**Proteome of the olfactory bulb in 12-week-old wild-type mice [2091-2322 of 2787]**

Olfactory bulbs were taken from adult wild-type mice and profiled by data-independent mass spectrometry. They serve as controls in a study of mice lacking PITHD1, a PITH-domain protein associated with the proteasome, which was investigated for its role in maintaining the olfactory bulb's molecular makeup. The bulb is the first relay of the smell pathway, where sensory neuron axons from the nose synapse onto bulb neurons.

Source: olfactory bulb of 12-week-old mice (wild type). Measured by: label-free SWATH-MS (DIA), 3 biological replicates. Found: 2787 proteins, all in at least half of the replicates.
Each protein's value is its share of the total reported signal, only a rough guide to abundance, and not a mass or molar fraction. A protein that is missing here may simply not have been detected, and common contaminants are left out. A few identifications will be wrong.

MAP7 domain-containing protein 1 (Map7d1)	37 ppm
ADP-ribosylation factor-like protein 8A (Arl8a)	37 ppm
Ryanodine receptor 2 (Ryr2)	37 ppm
U5 small nuclear ribonucleoprotein 40 kDa protein (Snrnp40)	37 ppm
Engulfment and cell motility protein 1 (Elmo1)	37 ppm
Monocarboxylate transporter 1 (Slc16a1)	37 ppm
BPTF-associated chromatin complex component 1 (Bacc1)	37 ppm
Charged multivesicular body protein 2a (Chmp2a)	37 ppm
Sodium- and chloride-dependent glycine transporter 1 (Slc6a9)	37 ppm
ER membrane protein complex subunit 8 (Emc8)	37 ppm
Serine and arginine-rich-splicing factor 11 (Srsf11)	37 ppm
Kininogen-1 (Kng1)	37 ppm
Cysteine and histidine-rich domain-containing protein 1 (Chordc1)	36 ppm
Uroporphyrinogen-III synthase (Uros)	36 ppm
Proteasome inhibitor PI31 subunit (Psmf1)	36 ppm
Arf-GAP domain and FG repeat-containing protein 1 (Agfg1)	36 ppm
E3 ubiquitin-protein ligase TRIM9 (Trim9)	36 ppm
Proto-oncogene tyrosine-protein kinase Src (Src)	36 ppm
Ras GTPase-activating-like protein IQGAP1 (Iqgap1)	36 ppm
Glutaminyl-tRNA synthetase (EC 6.1.1.18) (Qars)	36 ppm
Abi2 protein (Abl interactor 2) (Abi2)	36 ppm
H1 histone family, member X (H1.10 linker histone) (H1f10)	36 ppm
Trafficking protein particle complex subunit 10 (Trappc10)	36 ppm
N-acetylneuraminate-9-phosphate synthase (Nans)	36 ppm
Fatty-acid amide hydrolase 1 (Faah)	36 ppm
H-2 class I histocompatibility antigen, Q10 alpha chain (H2-Q10)	36 ppm
Heat shock protein beta-1 (Hspb1)	36 ppm
Rab5 GDP/GTP exchange factor (Rabgef1)	36 ppm
N(6)-L-threonylcarbamoyladenine synthase (Osgep)	36 ppm
Cadherin-13 (Cdh13)	36 ppm
Exportin-T (Exportin(tRNA)) (tRNA exportin) (Xpot)	36 ppm
RUN domain-containing protein 3A (Rundc3a)	36 ppm
Ras and Rab interactor 1 (Rin1)	36 ppm
Small ribosomal subunit protein uS17 (Rps11)	36 ppm
Small G protein signaling modulator 1 (Sgsm1)	35 ppm
Flotillin-1 (Flot1)	35 ppm
Arf-GAP with GTPase, ANK repeat and PH domain-containing protein 1 (Agap1)	35 ppm
Leucine-rich repeat-containing protein 4B (Lrrc4b)	35 ppm
Carbonyl reductase [NADPH] 2 (Cbr2)	35 ppm
Ubiquilin-4 (Ubqln4)	35 ppm
Tnik protein (Traf2 and NCK-interacting protein kinase) (Tnik)	35 ppm
Coxsackievirus and adenovirus receptor homolog (Cxadr)	35 ppm
Dual-specificity mitogen-activated protein kinase kinase 2 (Mitogen-activated protein kinase kinase 2) (Map2k2)	35 ppm
Regulatory-associated protein of mTOR (Rptor)	35 ppm
Calcium uptake protein 1, mitochondrial (Micu1)	35 ppm
Serine beta-lactamase-like protein LACTB, mitochondrial (Lactb)	35 ppm
GTP-binding protein Di-Ras2 (Diras2)	35 ppm
Mitochondrial import inner membrane translocase subunit Tim10 B (Timm10b)	35 ppm
Glutathione S-transferase Mu 2 (Gstm2)	35 ppm
RIKEN cDNA 0610009B22 gene (0610009B22Rik)	35 ppm
Nuclear pore complex protein Nup155 (Nup155)	35 ppm
Actin-binding LIM protein 3 (Ablim3)	35 ppm
Bisphosphoglycerate mutase (Bpgm)	35 ppm
A-kinase anchor protein 9 (Akap9)	35 ppm
Na(+)/H(+) exchange regulatory cofactor NHE-RF2 (Nherf2)	35 ppm
Diphosphoinositol polyphosphate phosphohydrolase 3-beta (Nudt11)	35 ppm
CAP-Gly domain-containing linker protein 1 (Clip1)	35 ppm
3'-phosphoadenosine 5'-phosphosulfate synthase 1 (Papss1)	35 ppm
Endoplasmic reticulum membrane protein complex subunit 7 (Emc7)	35 ppm
Synaptojanin-2-binding protein (Synj2bp)	34 ppm
Large ribosomal subunit protein eL28 (Rpl28)	34 ppm
Transcription elongation factor SPT5 (Supt5h)	34 ppm
Ferritin heavy chain (Fth1)	34 ppm
WD repeat domain phosphoinositide-interacting protein 2 (Wipi2)	34 ppm
Synergin gamma (Synrg)	34 ppm
Adapter molecule crk (Crk)	34 ppm
Exportin-5 (Xpo5)	34 ppm
Serine/threonine-protein phosphatase 2A 56 kDa regulatory subunit beta isoform (Ppp2r5b)	34 ppm
Agrin (Agrn)	34 ppm
Endophilin-B2 (Sh3glb2)	34 ppm
Aminoacyl tRNA synthase complex-interacting multifunctional protein 2 (Aimp2)	34 ppm
Coatomer subunit gamma-2 (Copg2)	34 ppm
Protein phosphatase 1 regulatory subunit 21 (Ppp1r21)	34 ppm
Symplekin (Sympk)	34 ppm
Tubulin beta-1 chain (Tubb1)	34 ppm
TBC1 domain family member 9B (Tbc1d9b)	34 ppm
Nuclear mitotic apparatus protein 1 (Numa1)	34 ppm
Anaphase-promoting complex subunit 1 (Anapc1)	34 ppm
1-acyl-sn-glycerol-3-phosphate acyltransferase (EC 2.3.1.51) (Agpat1)	34 ppm
Regulator of G-protein-signaling 6 (Rgs6)	34 ppm
Laminin subunit alpha-5 (Lama5)	33 ppm
Signal recognition particle subunit SRP68 (SRP68) (Srp68)	33 ppm
Major prion protein (Prnp)	33 ppm
Cathepsin Z (Ctsz)	33 ppm
Transcription elongation regulator 1 (Tcerg1)	33 ppm
Ribosome-recycling factor, mitochondrial (Mrrf)	33 ppm
Ermin (Ermn)	33 ppm
Thioredoxin-related transmembrane protein 4 (Tmx4)	33 ppm
Myotubularin-related protein 9 (Mtmr9)	33 ppm
Phosphofurin acidic cluster sorting protein 2 (Pacs2)	33 ppm
Methylthioribose-1-phosphate isomerase (Mri1)	33 ppm
FAS-associated factor 1 (Faf1)	33 ppm
Hyccin 2 (Hycc2)	33 ppm
tRNA (34-2'-O)-methyltransferase regulator WDR6 (Wdr6)	33 ppm
Ubiquitin-like protein 4A (Ubl4a)	33 ppm
Vacuolar protein-sorting-associated protein 36 (Vps36)	33 ppm
E3 SUMO-protein ligase RanBP2 (Ranbp2)	33 ppm
Protein phosphatase 1 regulatory subunit 1A (Ppp1r1a)	32 ppm
Arpin (Arpin)	32 ppm
GrpE protein homolog 1, mitochondrial (Grpel1)	32 ppm
Holocytochrome c-type synthase (Hccs)	32 ppm
Septin-5 (Septin5)	32 ppm
Sodium/calcium exchanger 2 (Slc8a2)	32 ppm
Protein 4.1 (Epb41)	32 ppm
Mitochondrial nucleoid factor 1 (Mitochondrial protein M19) (Ubiquinol-cytochrome-c reductase complex assembly factor 2) (Uqcc2)	32 ppm
Endonuclease G, mitochondrial (Endog)	32 ppm
Diacylglycerol kinase iota (Dgki)	32 ppm
Phosphomannomutase 2 (Pmm2)	32 ppm
Carnitine O-acetyltransferase (Crat)	32 ppm
OCIA domain-containing protein 1 (Ociad1)	32 ppm
Plastin-1 (Pls1)	32 ppm
Nucleolar transcription factor 1 (Ubtf)	32 ppm
3-phosphoinositide-dependent protein kinase 1 (EC 2.7.11.1) (Pdpk1)	32 ppm
GRIP and coiled-coil domain-containing protein 2 (Gcc2)	32 ppm
Tumor protein p63-regulated gene 1-like protein (Tprg1l)	31 ppm
Dystroglycan 1 (Dag1)	31 ppm
Pigment epithelium-derived factor (Serpinf1)	31 ppm
Neurabin I (Neural tissue-specific F-actin binding protein) (Protein phosphatase 1, regulatory subunit 9A) (Ppp1r9a)	31 ppm
Developmentally-regulated GTP-binding protein 1 (Drg1)	31 ppm
Late secretory pathway protein AVL9 homolog (Avl9)	31 ppm
Density-regulated protein (Denr)	31 ppm
Golgi resident protein GCP60 (Acbd3)	31 ppm
Protein LSM12 (Lsm12)	31 ppm
DnaJ homolog subfamily A member 4 (Dnaja4)	31 ppm
Calsyntenin-1 (Clstn1)	31 ppm
E3 ubiquitin-protein ligase PPP1R11 (Protein phosphatase 1 regulatory subunit 11) (Ppp1r11)	31 ppm
Protein FAM114A2 (Fam114a2)	31 ppm
Transmembrane emp24 domain-containing protein 9 (Tmed9)	31 ppm
SERPINE1 mRNA-binding protein 1 (Serbp1)	31 ppm
CCA tRNA nucleotidyltransferase 1, mitochondrial (Trnt1)	31 ppm
Renin receptor (Atp6ap2)	31 ppm
SEC23-interacting protein (Sec23ip)	31 ppm
WD repeat-containing protein 5 (Wdr5)	31 ppm
Interactor protein for cytohesin exchange factors 1 (Ipcef1)	31 ppm
Enhancer of mRNA-decapping protein 4 (Edc4)	31 ppm
S-methyl-5'-thioadenosine phosphorylase (Mtap)	31 ppm
AP-1 complex subunit sigma-1A (Ap1s1)	31 ppm
Membrane-associated phosphatidylinositol transfer protein 3 (Pitpnm3)	31 ppm
Fatty acid CoA ligase Acsl3 (Acsl3)	31 ppm
Acyl-CoA-binding domain-containing protein 6 (Acbd6)	30 ppm
3'(2'),5'-bisphosphate nucleotidase 1 (Bpnt1)	30 ppm
Ubiquitin domain-containing protein UBFD1 (Ubfd1)	30 ppm
Proteasome activator complex subunit 3 (Psme3)	30 ppm
HECT domain E3 ubiquitin protein ligase 4 (Hectd4)	30 ppm
Immunoglobulin-binding protein 1 (Igbp1)	30 ppm
Sulfhydryl oxidase (EC 1.8.3.2) (Gfer)	30 ppm
Signal transducer and activator of transcription 5B (Stat5b)	30 ppm
PDZ domain-containing protein GIPC1 (Gipc1)	30 ppm
Arfaptin-1 (Arfip1)	30 ppm
T-complex protein 11-like protein 1 (Tcp11l1)	30 ppm
Epimerase family protein SDR39U1 (Sdr39u1)	30 ppm
Rap guanine nucleotide exchange factor 4 (Rapgef4)	30 ppm
DnaJ homolog subfamily B member 4 (Dnajb4)	30 ppm
Rap1 GTPase-activating protein 1 (Rap1gap)	30 ppm
Protein transport protein Sec23B (Sec23b)	30 ppm
Peripherin (Prph)	30 ppm
Amyloid beta precursor like protein 1 (Aplp1)	29 ppm
Exocyst complex component 5 (Exoc5)	29 ppm
Regulating synaptic membrane exocytosis protein 3 (Rims3)	29 ppm
Retinal dehydrogenase 2 (Aldh1a2)	29 ppm
Triokinase/FMN cyclase (Tkfc)	29 ppm
Hydroxymethylglutaryl-CoA synthase, cytoplasmic (Hmgcs1)	29 ppm
Phosphatidylinositol-3-phosphate phosphatase MTMR7 (Mtmr7)	29 ppm
Coiled-coil domain-containing protein 6 (Ccdc6)	29 ppm
Disks large-associated protein 1 (Dlgap1)	29 ppm
Zinc finger CCCH domain-containing protein 4 (Zc3h4)	29 ppm
Flavin-containing monooxygenase 1 (Fmo1)	29 ppm
Ras-related protein M-Ras (Mras)	29 ppm
Cullin-1 (Cul1)	29 ppm
BRISC and BRCA1-A complex member 2 (Babam2)	29 ppm
Craniofacial development protein 1 (Cfdp1)	29 ppm
TP53-binding protein 1 (Tp53bp1)	29 ppm
Trafficking protein particle complex subunit 12 (Trappc12)	29 ppm
Glutathione S-transferase Mu 7 (Gstm7)	29 ppm
Histone deacetylase 2 (HD2) (EC 3.5.1.98) (Hdac2)	29 ppm
YLP motif-containing protein 1 (Ylpm1)	29 ppm
Protein stum homolog (Stum)	29 ppm
Constitutive coactivator of PPAR-gamma-like protein 1 (FAM120A)	29 ppm
Emerin (Emd)	29 ppm
RIKEN cDNA 2310061I04 gene (2310061I04Rik)	28 ppm
Hepatoma-derived growth factor-related protein 2 (Hdgfl2)	28 ppm
cAMP-dependent protein kinase type I-beta regulatory subunit (Prkar1b)	28 ppm
17S U2 SnRNP complex component HTATSF1 (Htatsf1)	28 ppm
3-oxoacyl-[acyl-carrier-protein] reductase (Cbr4)	28 ppm
Afadin (Afdn)	28 ppm
KN motif and ankyrin repeat domain-containing protein 2 (Kank2)	28 ppm
UDP-glucose 6-dehydrogenase (Ugdh)	28 ppm
Asporin (Aspn)	28 ppm
Stalled ribosome sensor GCN1 (Gcn1)	28 ppm
DNA-directed RNA polymerase II subunit RPB3 (Polr2c)	28 ppm
Vacuolar protein sorting-associated protein 11 homolog (Vps11)	28 ppm
Protein LYRIC (Mtdh)	28 ppm
BAG family molecular chaperone regulator 4 (Bag4)	28 ppm
A-type voltage-gated potassium channel KCND2 (Kcnd2)	28 ppm
Caveolae-associated protein 1 (Cavin1)	28 ppm
Sorting nexin (Snx18)	28 ppm
Rho-related GTP-binding protein RhoG (Rhog)	28 ppm
NADPH:adrenodoxin oxidoreductase, mitochondrial (Fdxr)	28 ppm
Inverted formin-2 (Inf2)	28 ppm
Leucine-rich repeat and immunoglobulin-like domain-containing nogo receptor-interacting protein 1 (Putative transmembrane protein mV/BamHI#3) (Lingo1)	28 ppm
AP-3 complex subunit beta-1 (Ap3b1)	28 ppm
Carboxypeptidase Q (Cpq)	28 ppm
Disks large homolog 1 (Dlg1)	28 ppm
Ras-related protein Rab-35 (Rab35)	28 ppm
Delta(3,5)-Delta(2,4)-dienoyl-CoA isomerase, mitochondrial (Ech1)	27 ppm
Copine-3 (Cpne3)	27 ppm
Eukaryotic translation initiation factor 2 subunit 2 (Eif2s2)	27 ppm
CLIP-associating protein 1 (Clasp1)	27 ppm
Cytochrome P450 CYP2J9 (Cytochrome P450, family 2, subfamily j, polypeptide 9) (Cyp2j9)	27 ppm
Cytoplasmic protein NCK2 (Nck2)	27 ppm
ADP-ribosylation factor-binding protein GGA3 (Gga3)	27 ppm
Complement C1q subcomponent subunit B (C1qb)	27 ppm
Phosphatidylinositol 3,4,5-trisphosphate-dependent Rac exchanger 1 protein (Prex1)	27 ppm
Cyclin-dependent kinase inhibitor 1B (Cdkn1b)	27 ppm
Protein NipSnap homolog 3B (Nipsnap3b)	27 ppm
Protein ABHD14B (Abhd14b)	27 ppm
Disco-interacting protein 2 homolog C (Dip2c)	27 ppm
Apoptosis regulator Bcl-X (Bcl-2-like protein 1) (Bcl2l1)	27 ppm
Metabotropic glutamate receptor 5 (Grm5)	27 ppm
Protocadherin 7 (Pcdh7)	27 ppm
Histone-binding protein RBBP4 (Rbbp4)	27 ppm
Amyloid-beta A4 precursor protein-binding family A member 1 (Apba1)	27 ppm
Trafficking protein particle complex 8 (Trappc8)	27 ppm
CTP synthase 1 (Ctps1)	27 ppm
Protein RUFY3 (Rufy3)	27 ppm
Mitochondrial fission factor (Mff)	27 ppm
1-phosphatidylinositol 4,5-bisphosphate phosphodiesterase (EC 3.1.4.11) (Plcb4)	27 ppm
Complex I-9kD (NADH dehydrogenase [ubiquinone] flavoprotein 3, mitochondrial) (NADH-ubiquinone oxidoreductase 9 kDa subunit) (Ndufv3)	27 ppm
RAC-alpha serine/threonine-protein kinase (Akt1)	27 ppm
1-phosphatidylinositol 4,5-bisphosphate phosphodiesterase gamma (EC 3.1.4.11) (Plcg1)	26 ppm
Sorting nexin-9 (Snx9)	26 ppm
CCR4-NOT transcription complex subunit 9 (Cnot9)	26 ppm